# LDBPK_040770 – Nascent polypeptide associated complex subunit-like protein, copy 1 in Leishmania donovani [E9B842]

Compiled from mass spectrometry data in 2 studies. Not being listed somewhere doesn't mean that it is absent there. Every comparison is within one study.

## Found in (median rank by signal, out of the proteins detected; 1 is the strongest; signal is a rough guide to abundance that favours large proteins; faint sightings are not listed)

* axenic amastigotes	rank 180 of 2500 (1 study)
* cultured cells	rank 450 of 5800 (2 studies, 170 to 740)

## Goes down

* Leishmania donovani ornithine decarboxylase deletion (del-odc) promastigotes; 48 h putrescine starvation vs putrescine-supplemented 0 h: 1.5× (n=3)